**Pseudomonas putida nikA (Nickel ABC transporter periplasmic binding protein) [Q88HL4]**

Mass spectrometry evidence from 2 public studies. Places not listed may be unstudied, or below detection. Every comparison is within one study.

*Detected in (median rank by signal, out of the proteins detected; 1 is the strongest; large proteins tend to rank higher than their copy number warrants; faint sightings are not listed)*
- cultured cells; no. 2000 of 3200 (2 studies, 1700 to 2300)

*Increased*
- Pseudomonas putida KT2440 cells in early exponential growth; 30 mM NaF vs no NaF in PP_3125 deletion: 1.8× (n=3)
- Pseudomonas putida KT2440 cells in early exponential growth; 0.2 mM NaF vs no NaF in crcB deletion: 1.5× (n=3)
- Pseudomonas putida KT2440 cells; 50 uM PQQ vs DMSO, start-phase culture: 1.5× (n=4)